# BcDNA:RH42907 MIP21654p, Drosophila melanogaster

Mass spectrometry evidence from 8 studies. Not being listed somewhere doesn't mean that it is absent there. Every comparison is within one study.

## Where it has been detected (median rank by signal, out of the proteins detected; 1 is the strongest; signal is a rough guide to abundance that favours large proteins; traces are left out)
  prepupa: #1400 of 6900 (1 study)
  head: #2000 of 5300 (3 studies, 1100 to 2300)
  larva: #2200 of 5100 (2 studies, 1900 to 2400)
  testis: #2900 of 5700 (1 study)

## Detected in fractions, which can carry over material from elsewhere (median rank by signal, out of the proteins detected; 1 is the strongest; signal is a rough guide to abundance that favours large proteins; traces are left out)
  L2-4 cells, final pellet: #300 of 3300 (1 study)
  L2-4 cells, membranes: #600 of 3900 (1 study)
  L2-4 cells, cytoplasm: #700 of 3300 (1 study)
  L2-4 cells, soluble nuclear extract: #790 of 3800 (1 study)
  L2-4 cells, chromatin: #840 of 3400 (1 study)

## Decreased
  Drosophila S2R+ cells; Fl(2)d knockdown vs lacZ control knockdown: quantified only in lacZ control (n=4)